## YPL150W (Putative serine/threonine-protein kinase YPL150W) in Saccharomyces cerevisiae [Q12152]

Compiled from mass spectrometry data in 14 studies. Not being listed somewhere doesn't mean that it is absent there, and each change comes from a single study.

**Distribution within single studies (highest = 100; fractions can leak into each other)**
• fractions of cultured cells: ER membranes, Rtn1 immunoisolation 100, carbonate-washed membranes 82, crude membranes 65, whole 39

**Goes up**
• tunicamycin (4 h) vs untreated [wild-type Saccharomyces cerevisiae cells grown in SCD medium]: 2.7x (n=4)
• tunicamycin (4 h) vs untreated, in rpn4 deletion cells [wild-type Saccharomyces cerevisiae cells grown in SCD medium]: 1.8x (n=4)
• nitrogen limitation (C/N 50) vs carbon limitation [Saccharomyces cerevisiae chemostat cultures at dilution rate 0.2 per hour]: 1.3x (n=2)
• nocodazole mitotic arrest (90 min) vs early S-phase (30 min) after release from G1 [W303 Saccharomyces cerevisiae cells synchronized in G1 with alpha factor and released]: 1.4x (n=3)
• 8 mM DTT (2 h) vs untreated [whole-cell homogenate of Saccharomyces cerevisiae (strain SSY122) cells grown in SCD medium]: quantified only in DTT (n=3)
• 2 ug/ml tunicamycin (3 h) vs untreated [whole-cell homogenate of Saccharomyces cerevisiae (strain SSY122) cells grown in SCD medium]: quantified only in tunicamycin (n=3)
• prior heat shock vs no heat shock, 1 h glucose starvation [haploid Saccharomyces cerevisiae cells grown in SCD medium]: 1.8x (n=4)

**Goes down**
• Zeocin vs untreated, in wild-type cells [chromatin fraction of alpha-factor G1-arrested Saccharomyces cerevisiae cells]: 1.3x (n=3)
• rrp6 deletion vs wild type, both naive [Saccharomyces cerevisiae BY4741 rrp6 deletion cells vs Saccharomyces cerevisiae BY4741 wild-type cells]: 1.6x (n=4)
• atg13 pho81 double deletion vs wild type, both under phosphate starvation [Saccharomyces cerevisiae W303-derived yeast cells]: 1.7x (n=3)
• desiccated and rehydrated soluble fraction vs total lysate [clarified lysate of Saccharomyces cerevisiae BY4742 cells from log-phase culture]: 1.7x (n=3)

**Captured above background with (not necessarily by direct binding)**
• HA-PUB1 WT pull-down vs background control pull-down [anti-HA pull-downs from Saccharomyces cerevisiae cell lysates]: 6.7x (n=5)
• HA-PUB1 mutant N pull-down vs background control pull-down [anti-HA pull-downs from Saccharomyces cerevisiae cell lysates]: 3.3x (n=5)

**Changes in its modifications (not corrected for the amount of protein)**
• S17 phosphorylation (Q12152): nitrogen starvation vs exponential growth, wild type [Saccharomyces cerevisiae wild-type cells grown in synthetic dextrose complete medium]: 1.8x lower (n=6)
• S21 phosphorylation (Q12152): nitrogen starvation vs exponential growth, wild type [Saccharomyces cerevisiae wild-type cells grown in synthetic dextrose complete medium]: 1.7x lower (n=6)
• S415 phosphorylation (Q12152): nitrogen starvation vs exponential growth, wild type [Saccharomyces cerevisiae wild-type cells grown in synthetic dextrose complete medium]: 1.5x lower (n=6)
• S425 phosphorylation (Q12152): nitrogen starvation vs exponential growth, wild type [Saccharomyces cerevisiae wild-type cells grown in synthetic dextrose complete medium]: 1.8x lower (n=6)
• S441 phosphorylation (Q12152): 8 days of starvation vs exponential growth, both untreated [Saccharomyces cerevisiae cells grown in SD medium]: quantified only in exponential untreated (n=3)
• S441 phosphorylation (Q12152): heat shock vs exponential growth, both untreated [Saccharomyces cerevisiae cells grown in SD medium]: 6.1x lower (n=3)
• S441 phosphorylation (Q12152): nitrogen starvation vs exponential growth, wild type [Saccharomyces cerevisiae wild-type cells grown in synthetic dextrose complete medium]: 3x higher (n=6)
• S444 phosphorylation (Q12152): 8 days of starvation vs exponential growth, both untreated [Saccharomyces cerevisiae cells grown in SD medium]: quantified only in exponential untreated (n=3)
• S444 phosphorylation (Q12152): heat shock vs exponential growth, both untreated [Saccharomyces cerevisiae cells grown in SD medium]: 4.4x lower (n=3)
• S450 phosphorylation (Q12152): nitrogen starvation vs exponential growth, wild type [Saccharomyces cerevisiae wild-type cells grown in synthetic dextrose complete medium]: 2.2x lower (n=6)
• S452 phosphorylation (Q12152): nitrogen starvation vs exponential growth, wild type [Saccharomyces cerevisiae wild-type cells grown in synthetic dextrose complete medium]: 1.7x lower (n=6)
• S452 phosphorylation (Q12152): starvation vs exponential growth [Saccharomyces cerevisiae BY4741 cells]: quantified only in Exponential (n=2)
• S505 phosphorylation (Q12152): starvation vs exponential growth [Saccharomyces cerevisiae BY4741 cells]: 6.2x lower (n=2)
• S530 phosphorylation (Q12152): starvation vs exponential growth [Saccharomyces cerevisiae BY4741 cells]: 2.3x lower (n=2)
• S533 phosphorylation (Q12152): starvation vs exponential growth [Saccharomyces cerevisiae BY4741 cells]: 2.9x lower (n=2)
• S614 phosphorylation (Q12152): nitrogen starvation vs exponential growth, wild type [Saccharomyces cerevisiae wild-type cells grown in synthetic dextrose complete medium]: 3.1x lower (n=6)
• S614 phosphorylation (Q12152): starvation vs exponential growth [Saccharomyces cerevisiae BY4741 cells]: 1.6x higher (n=2)
• S620 phosphorylation (Q12152): nitrogen starvation vs exponential growth, wild type [Saccharomyces cerevisiae wild-type cells grown in synthetic dextrose complete medium]: 1.8x higher (n=6)
• S7 phosphorylation (Q12152): heat shock vs exponential growth, both untreated [Saccharomyces cerevisiae cells grown in SD medium]: quantified only in heat shock untreated (n=3)
• S8 phosphorylation (Q12152): nitrogen starvation vs exponential growth, wild type [Saccharomyces cerevisiae wild-type cells grown in synthetic dextrose complete medium]: 1.5x lower (n=6)
• S890 phosphorylation (Q12152): starvation vs exponential growth [Saccharomyces cerevisiae BY4741 cells]: 2.8x lower (n=2)
• T422 phosphorylation (Q12152): nitrogen starvation vs exponential growth, wild type [Saccharomyces cerevisiae wild-type cells grown in synthetic dextrose complete medium]: 1.5x lower (n=6)
• T807 phosphorylation (Q12152): nitrogen starvation vs exponential growth, wild type [Saccharomyces cerevisiae wild-type cells grown in synthetic dextrose complete medium]: 1.7x lower (n=6)